Aldh1a3 Retinaldehyde dehydrogenase 3 in Rattus norvegicus

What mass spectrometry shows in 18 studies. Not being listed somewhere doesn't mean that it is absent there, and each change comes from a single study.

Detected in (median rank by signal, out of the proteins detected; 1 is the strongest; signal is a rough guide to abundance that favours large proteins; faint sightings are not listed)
  C6 cells [no. 410 of 1100 (2 studies, 360 to 460)]
  lung [no. 1300 of 5100 (3 studies, 860 to 1600)]
  kidney [no. 2000 of 5400 (2 studies, 1700 to 2300)]
  prostate [no. 1700 of 3900 (1 study)]
  liver [no. 1900 of 3700 (7 studies, 1300 to 2800)]
  skeletal muscle [no. 2100 of 3400 (1 study)]
  trigeminal ganglion [no. 2800 of 4800 (1 study)]
  submandibular gland [no. 3000 of 4700 (1 study)]
  cardiomyocytes [no. 3300 of 5500 (1 study)]
  kidney tubules [no. 3600 of 5900 (1 study)]
  glomerulus [no. 3800 of 6200 (1 study)]

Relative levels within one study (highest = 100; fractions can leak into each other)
  lung 100, brain 91, liver 50, kidney 30, down to spleen 12
  lung 100, skeletal muscle 71, kidney 24, testis 8

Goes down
  ZSF1 obese HFpEF vs WKY control, in liver of rats: 1.7× (n=5)

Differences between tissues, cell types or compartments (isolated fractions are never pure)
  kidney vs lung, in Rattus norvegicus: 3× lower (n=8, technical repeats)
  lung vs kidney, in Rattus norvegicus: 3.8× higher (n=4)
  leg muscle vs kidney, in Rattus norvegicus: 3.2× higher (n=4)